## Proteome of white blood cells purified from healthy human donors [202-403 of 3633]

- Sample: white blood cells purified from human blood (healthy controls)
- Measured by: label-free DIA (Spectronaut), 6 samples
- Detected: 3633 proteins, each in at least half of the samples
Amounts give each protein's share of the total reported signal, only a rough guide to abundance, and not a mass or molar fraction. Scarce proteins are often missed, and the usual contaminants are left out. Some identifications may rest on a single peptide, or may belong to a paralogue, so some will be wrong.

rank	gene_name	description	amount (%)
202	IGHG3	Immunoglobulin heavy constant gamma 3	0.033
203	HNRNPD	Heterogeneous nuclear ribonucleoprotein D0	0.033
204	HNRNPK	Heterogeneous nuclear ribonucleoprotein K	0.033
205	ANXA5	Annexin A5	0.033
206	ILF2	Interleukin enhancer-binding factor 2	0.033
207	CRIP1	Cysteine-rich protein 1	0.033
208	NPM1	Nucleophosmin	0.033
209	RAB5C	Ras-related protein Rab-5C	0.033
210	NCF2	Neutrophil cytosol factor 2	0.032
211	LAMP1	Lysosome-associated membrane glycoprotein 1	0.032
212	GDI2	Rab GDP dissociation inhibitor beta	0.032
213	SERPINB9	Serpin B9	0.032
214	S100A11	Protein S100-A11	0.032
215	ATP2A3	Sarcoplasmic/endoplasmic reticulum calcium ATPase 3	0.031
216	MGAM	Maltase-glucoamylase	0.031
217	EEF1A1/EEF1A1P5	Elongation factor 1-alpha 1	0.031
218	MYO1F	Unconventional myosin-If	0.031
219	RPS13	Small ribosomal subunit protein uS15	0.031
220	PA2G4	Proliferation-associated protein 2G4	0.03
221	RPL7	Large ribosomal subunit protein uL30	0.03
222	IQGAP1	Ras GTPase-activating-like protein IQGAP1	0.03
223	EXOC1	Exocyst complex component 1	0.03
224	NME2	Nucleoside diphosphate kinase B	0.03
225	GSR	Glutathione reductase, mitochondrial	0.029
226	IDH2	Isocitrate dehydrogenase [NADP], mitochondrial	0.029
227	BST1	ADP-ribosyl cyclase/cyclic ADP-ribose hydrolase 2	0.029
228	CEACAM6	Cell adhesion molecule CEACAM6	0.029
229	HP1BP3	Heterochromatin protein 1-binding protein 3	0.029
230	RPS3	Small ribosomal subunit protein uS3	0.029
231	GP5	Platelet glycoprotein V	0.029
232	RPS15A	Small ribosomal subunit protein uS8	0.029
233	HNRNPC	Heterogeneous nuclear ribonucleoproteins C1/C2	0.028
234	RAC2	Ras-related C3 botulinum toxin substrate 2	0.028
235	BIN2	Bridging integrator 2	0.028
236	SOD1	Superoxide dismutase [Cu-Zn]	0.028
237	SRSF7	Serine/arginine-rich splicing factor 7	0.028
238	CALU	Calumenin	0.028
239	RHOA	Transforming protein RhoA	0.027
240	ICAM3	Intercellular adhesion molecule 3	0.027
241	H2BC12/H2BC12L/H2BC4	Histone H2B type 1-K	0.027
242	PSMA6	Proteasome subunit alpha type-6	0.027
243	RPL27A	Large ribosomal subunit protein uL15	0.027
244	F11R	Junctional adhesion molecule A	0.026
245	HLA-B	HLA class I histocompatibility antigen, B alpha chain	0.026
246	CD9	CD9 antigen	0.026
247	PTMA	Prothymosin alpha	0.026
248	IGHG1	Immunoglobulin heavy constant gamma 1	0.026
249	HSPA5	Endoplasmic reticulum chaperone BiP	0.025
250	PYGL	Glycogen phosphorylase, liver form	0.025
251	RPL18	Large ribosomal subunit protein eL18	0.025
252	GPX1	Glutathione peroxidase 1	0.025
253	VPS35	Vacuolar protein sorting-associated protein 35	0.025
254	CTSD	Cathepsin D	0.025
255	SNRPD3	Small nuclear ribonucleoprotein Sm D3	0.025
256	HSPD1	60 kDa heat shock protein, mitochondrial	0.025
257	CHI3L1	Chitinase-3-like protein 1	0.025
258	ITGB1	Integrin beta-1	0.024
259	RPL35	Large ribosomal subunit protein uL29	0.024
260	ADAM10	Disintegrin and metalloproteinase domain-containing protein 10	0.024
261	RAB1B	Ras-related protein Rab-1B	0.024
262	APMAP	Adipocyte plasma membrane-associated protein	0.024
263	DNM2	Dynamin-2	0.024
264	CAVIN2	Caveolae-associated protein 2	0.024
265	GANAB	Neutral alpha-glucosidase AB	0.024
266	SLC25A3	Solute carrier family 25 member 3	0.024
267	SPTBN1	Spectrin beta chain, non-erythrocytic 1	0.024
268	FHL1	Four and a half LIM domains protein 1	0.023
269	TUFM	Elongation factor Tu, mitochondrial	0.023
270	PTGS1	Prostaglandin G/H synthase 1	0.023
271	FTL	Ferritin light chain	0.023
272	IL16	Pro-interleukin-16	0.023
273	CCT8	T-complex protein 1 subunit theta	0.023
274	H2AC11/H2AC7/H2AC20/…	Histone H2A type 1	0.023
275	RPL26	Large ribosomal subunit protein uL24	0.023
276	SRSF3	Serine/arginine-rich splicing factor 3	0.023
277	RPL6	Large ribosomal subunit protein eL6	0.023
278	DENND5B	DENN domain-containing protein 5B	0.023
279	RAB43	Ras-related protein Rab-43	0.023
280	HMGB1	High mobility group protein B1	0.023
281	S100P	Protein S100-P	0.022
282	ACTN4	Alpha-actinin-4	0.022
283	HSPE1	10 kDa heat shock protein, mitochondrial	0.022
284	IFI16	Gamma-interferon-inducible protein 16	0.022
285	PDIA6	Protein disulfide-isomerase A6	0.022
286	ACTR2	Actin-related protein 2	0.022
287	CYCS	Cytochrome c	0.022
288	PLBD1	Phospholipase B-like 1	0.022
289	RPS25	Small ribosomal subunit protein eS25	0.022
290	GLO1	Lactoylglutathione lyase	0.022
291	GLRX	Glutaredoxin-1	0.022
292	ATP2A2	Sarcoplasmic/endoplasmic reticulum calcium ATPase 2	0.022
293	CLTC	Clathrin heavy chain 1	0.022
294	EFHD2	EF-hand domain-containing protein D2	0.022
295	F5	Coagulation factor V	0.022
296	ATP5MF	ATP synthase F(0) complex subunit f, mitochondrial	0.021
297	CAPZA2	F-actin-capping protein subunit alpha-2	0.021
298	PPIF	Peptidyl-prolyl cis-trans isomerase F, mitochondrial	0.021
299	SFPQ	Splicing factor, proline- and glutamine-rich	0.021
300	PDCD6IP	Programmed cell death 6-interacting protein	0.021
301	RPL13A	Large ribosomal subunit protein uL13	0.02
302	CPNE2	Copine-2	0.02
303	SRC	Proto-oncogene tyrosine-protein kinase Src	0.02
304	SELP	P-selectin	0.02
305	ANXA2	Annexin A2	0.02
306	AK2	Adenylate kinase 2, mitochondrial	0.02
307	SPARC	SPARC	0.02
308	PRKCB	Protein kinase C beta type	0.02
309	SNRPE	Small nuclear ribonucleoprotein E	0.02
310	RPL34	Large ribosomal subunit protein eL34	0.02
311	ARHGDIA	Rho GDP-dissociation inhibitor 1	0.02
312	MMRN1	Multimerin-1	0.019
313	HADHB	Trifunctional enzyme subunit beta, mitochondrial	0.019
314	STXBP2	Syntaxin-binding protein 2	0.019
315	NPEPPS	Puromycin-sensitive aminopeptidase	0.019
316	CD74	HLA class II histocompatibility antigen gamma chain	0.019
317	SERPINB10	Serpin B10	0.019
318	SPTAN1	Spectrin alpha chain, non-erythrocytic 1	0.019
319	ARPC5L	Actin-related protein 2/3 complex subunit 5-like protein	0.019
320	CHIT1	Chitotriosidase-1	0.019
321	MYLK	Myosin light chain kinase, smooth muscle	0.019
322	BLVRA	Biliverdin reductase A	0.019
323	RPL8	Large ribosomal subunit protein uL2	0.019
324	PTBP1	Polypyrimidine tract-binding protein 1	0.018
325	TMPO	Lamina-associated polypeptide 2, isoforms beta/gamma	0.018
326	LIMS1	LIM and senescent cell antigen-like-containing domain protein 1	0.018
327	MDH2	Malate dehydrogenase, mitochondrial	0.018
328	NCF1	Neutrophil cytosol factor 1	0.018
329	CNN2	Calponin-2	0.018
330	SSBP1	Single-stranded DNA-binding protein, mitochondrial	0.018
331	RPL15	Large ribosomal subunit protein eL15	0.018
332	HSPA2	Heat shock-related 70 kDa protein 2	0.018
333	CPNE3	Copine-3	0.018
334	WIPF1	WAS/WASL-interacting protein family member 1	0.018
335	H1-10	Histone H1.10	0.018
336	RTN3	Reticulon-3	0.018
337	FCN1	Ficolin-1	0.018
338	PSME2	Proteasome activator complex subunit 2	0.018
339	PCBP1	Poly(rC)-binding protein 1	0.018
340	TUBB	Tubulin beta chain	0.018
341	STMN1	Stathmin	0.018
342	BLMH	Bleomycin hydrolase	0.018
343	XRCC5	X-ray repair cross-complementing protein 5	0.017
344	LMNB2	Lamin-B2	0.017
345	GNAQ	Guanine nucleotide-binding protein G(q) subunit alpha	0.017
346	TUBA4A	Tubulin alpha-4A chain	0.017
347	PARVB	Beta-parvin	0.017
348	PIP4K2A	Phosphatidylinositol 5-phosphate 4-kinase type-2 alpha	0.017
349	LBR	Delta(14)-sterol reductase LBR	0.017
350	RPL7A	Large ribosomal subunit protein eL8	0.017
351	HK3	Hexokinase-3	0.017
352	PRDX5	Peroxiredoxin-5, mitochondrial	0.017
353	SYPL1	Synaptophysin-like protein 1	0.017
354	HSD17B4	Peroxisomal multifunctional enzyme type 2	0.017
355	ARG1	Arginase-1	0.016
356	HNRNPL	Heterogeneous nuclear ribonucleoprotein L	0.016
357	UBA1	Ubiquitin-like modifier-activating enzyme 1	0.016
358	SH3BGRL	Adapter SH3BGRL	0.016
359	COX4I1	Cytochrome c oxidase subunit 4 isoform 1, mitochondrial	0.016
360	EEF1G	Elongation factor 1-gamma	0.016
361	ERO1A	ERO1-like protein alpha	0.016
362	SRSF1	Serine/arginine-rich splicing factor 1	0.016
363	PSMA1	Proteasome subunit alpha type-1	0.016
364	CD177	CD177 antigen	0.016
365	PADI4	Protein-arginine deiminase type-4	0.016
366	CRKL	Crk-like protein	0.016
367	RAB27B	Ras-related protein Rab-27B	0.016
368	SET	Protein SET	0.016
369	HNRNPUL2	Heterogeneous nuclear ribonucleoprotein U-like protein 2	0.016
370	HMGB2	High mobility group protein B2	0.016
371	RAB11FIP1	Rab11 family-interacting protein 1	0.016
372	HVCN1	Voltage-gated hydrogen channel 1	0.016
373	SRGN	Serglycin	0.016
374	ARPC3	Actin-related protein 2/3 complex subunit 3	0.016
375	MYADM	Myeloid-associated differentiation marker	0.016
376	PRKDC	DNA-dependent protein kinase catalytic subunit	0.016
377	PSME3	Proteasome activator complex subunit 3	0.016
378	PECAM1	Platelet endothelial cell adhesion molecule	0.016
379	AKR7A2	Aflatoxin B1 aldehyde reductase member 2	0.015
380	PF4	Platelet factor 4	0.015
381	GRB2	Growth factor receptor-bound protein 2	0.015
382	SEPTIN6	Septin-6	0.015
383	PSME1	Proteasome activator complex subunit 1	0.015
384	CAPG	Macrophage-capping protein	0.015
385	SETX	Probable helicase senataxin	0.015
386	MAPRE2	Microtubule-associated protein RP/EB family member 2	0.015
387	UNC13D	Protein unc-13 homolog D	0.015
388	TMBIM1	Protein lifeguard 3	0.015
389	NAMPT	Nicotinamide phosphoribosyltransferase	0.015
390	TUBA8	Tubulin alpha-8 chain	0.015
391	CAND1	Cullin-associated NEDD8-dissociated protein 1	0.015
392	UBE2D3/UBE2D2	Ubiquitin-conjugating enzyme E2 D3	0.015
393	TARS1	Threonine--tRNA ligase 1, cytoplasmic	0.015
394	PACSIN2	Protein kinase C and casein kinase substrate in neurons protein 2	0.015
395	RPL3	Large ribosomal subunit protein uL3	0.015
396	PRKCSH	Glucosidase 2 subunit beta	0.015
397	PHB2	Prohibitin-2	0.014
398	NCF4	Neutrophil cytosol factor 4	0.014
399	CTSC	Dipeptidyl peptidase 1	0.014
400	GPD2	Glycerol-3-phosphate dehydrogenase, mitochondrial	0.014
401	AP1S2	AP-1 complex subunit sigma-2	0.014
402	CALD1	Caldesmon	0.014
403	RPS7	Small ribosomal subunit protein eS7	0.014